== LOC100816536 – Uncharacterized protein, Glycine max ==

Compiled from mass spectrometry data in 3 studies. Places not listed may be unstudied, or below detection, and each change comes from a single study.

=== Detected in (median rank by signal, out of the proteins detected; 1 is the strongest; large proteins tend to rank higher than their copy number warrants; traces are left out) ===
root [no. 270 of 5500 (1 study)]
tempeh (microbial community with Glycine max) [no. 300 of 1100 (1 study)]
tofu [no. 350 of 1300 (1 study)]
leaf [no. 930 of 1900 (1 study)]